**Macaca mulatta AP1B1, AP complex subunit beta [F7FHI8]**

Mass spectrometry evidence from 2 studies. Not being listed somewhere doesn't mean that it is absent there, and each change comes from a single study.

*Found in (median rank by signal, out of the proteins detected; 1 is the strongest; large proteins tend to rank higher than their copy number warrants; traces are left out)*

frontal pole; rank 280 of 6000 (1 study)
supramarginal gyrus; rank 310 of 6200 (1 study)
superior temporal gyrus; rank 320 of 6000 (1 study)
hippocampus; rank 470 of 5800 (1 study)
hypothalamus; rank 490 of 6100 (1 study)
spleen; rank 840 of 6400 (1 study)
duodenum; rank 830 of 5900 (1 study)
adrenal gland; rank 1100 of 7100 (1 study)
stomach; rank 1100 of 6600 (1 study)
liver; rank 980 of 4900 (1 study)
lung; rank 1100 of 6200 (1 study)
kidney; rank 1100 of 5900 (1 study)
pituitary gland; rank 1400 of 7200 (1 study)
cecum; rank 1400 of 6500 (1 study)
thymus; rank 1500 of 6800 (1 study)
carotid artery; rank 1200 of 4500 (1 study)
aortic arch; rank 1300 of 4800 (1 study)
thyroid gland; rank 1300 of 5000 (1 study)
femoral vein; rank 1100 of 3300 (1 study)
femoral artery; rank 1100 of 3500 (1 study)
dorsolateral prefrontal cortex; rank 660 of 1100 (1 study)
fallopian tube; rank 1900 of 6400 (1 study)
pancreas; rank 1700 of 5300 (1 study)
primary visual cortex; rank 830 of 1200 (1 study)
uterus; rank 1700 of 4800 (1 study)
ileocecum; rank 1800 of 5300 (1 study)
facial skin; rank 1600 of 3400 (1 study)
skin of back; rank 2200 of 5300 (1 study)
ovary; rank 2100 of 4400 (1 study)